METTL18, Uncharacterized protein, Gallus gallus [A0A1D5P5E6]

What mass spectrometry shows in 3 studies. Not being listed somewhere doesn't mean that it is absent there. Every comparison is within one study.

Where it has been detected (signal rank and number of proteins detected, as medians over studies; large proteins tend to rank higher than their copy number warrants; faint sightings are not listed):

• midbrain [no. 2700 of 5800 (1 study)]
• bursa of Fabricius (Gallus gallus with Reticuloendotheliosis virus) [no. 3100 of 5600 (1 study)]

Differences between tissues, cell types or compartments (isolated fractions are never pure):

• migrasomes (collagen) vs cell body, in Gallus gallus embryo cells: 1.7x lower (n=3)
• migrasomes (trypsin) vs cell body, in Gallus gallus embryo cells: 2.2x lower (n=2)